## Nucleoside diphosphate kinase (NME1) in Macaca fascicularis

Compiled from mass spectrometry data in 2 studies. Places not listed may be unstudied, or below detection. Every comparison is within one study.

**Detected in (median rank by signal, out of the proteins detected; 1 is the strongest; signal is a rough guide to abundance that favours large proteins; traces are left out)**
cerebral cortex: #570 of 5300 (1 study)
spinal cord: #570 of 5200 (1 study)

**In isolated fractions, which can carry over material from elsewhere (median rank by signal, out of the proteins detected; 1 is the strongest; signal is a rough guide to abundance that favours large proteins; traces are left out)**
cerebral cortex, synaptosomes: #100 of 7900 (1 study)